# MGMT, O-6-methylguanine-DNA methyltransferase in Sus scrofa [ENSSSCP00000011466]

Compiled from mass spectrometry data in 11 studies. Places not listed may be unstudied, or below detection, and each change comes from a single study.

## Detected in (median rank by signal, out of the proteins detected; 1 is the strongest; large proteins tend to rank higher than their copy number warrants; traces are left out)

IPEC-J2 cells [no. 700 of 2000 (1 study)]
pancreatic ductal organoids [no. 1500 of 8300 (1 study)]
IPEC-J2 cells (Sus scrofa with Salmonella enterica) [no. 750 of 2100 (1 study)]
liver [no. 1400 of 5600 (1 study)]
peripheral blood mononuclear cells [no. 1600 of 2800 (1 study)]
granulosa cells [no. 2000 of 4300 (1 study)]
right atrium [no. 2300 of 5200 (1 study)]
lung [no. 2200 of 4200 (2 studies, 1500 to 2900)]
left atrium [no. 2500 of 5200 (1 study)]
right ventricle [no. 2500 of 5000 (1 study)]
left ventricle [no. 2500 of 5000 (1 study)]
pancreas [no. 3200 of 6500 (2 studies, 2600 to 3900)]
longissimus dorsi muscle [no. 3500 of 5100 (1 study)]